Mus musculus Eva1c, Protein eva-1 homolog C [P58659]

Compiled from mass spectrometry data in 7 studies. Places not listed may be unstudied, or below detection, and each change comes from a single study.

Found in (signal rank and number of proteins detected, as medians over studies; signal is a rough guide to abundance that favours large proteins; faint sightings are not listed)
thoracic aorta: rank 3600 of 7900 (1 study)

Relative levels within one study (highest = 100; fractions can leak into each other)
fractions of 4T1 cells: small extracellular vesicles 100, large extracellular vesicles 8

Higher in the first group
secreted proteins in concentrated culture supernatant of mouse 9091 pancreatic cancer cells | trametinib plus nintedanib (7 days) vs untreated | 2.1x (n=3)
membrane fraction of bone marrow cells from INR leukemic mice co-cultured with bone marrow endothelial cells | Compound 27 Elovl1 inhibitor (7 days) vs vehicle | 2.9x (n=3)

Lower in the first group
conditioned medium from ex vivo cultured perigonadal adipose tissue of adult male C57BL/6J mice | overfeeding-induced obesity vs ad libitum obesity | quantified only in ad libitum obesity (n=5)

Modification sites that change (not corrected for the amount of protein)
S364 phosphorylation (P58659): mouse 3T3-L1 adipocytes differentiated in culture | dexamethasone vs untreated, both insulin-stimulated | 4.1x higher (n=4)
S364 phosphorylation (P58659): mouse 3T3-L1 adipocytes differentiated in culture | dexamethasone vs untreated, both unstimulated | 4.1x higher (n=4)
Y400 phosphotyrosine (P58659): mouse NMuMG mammary epithelial cells stably expressing the indicated construct | Fgfr2 lacking exon 18 vs full-length Fgfr2 | 2.2x higher (n=3)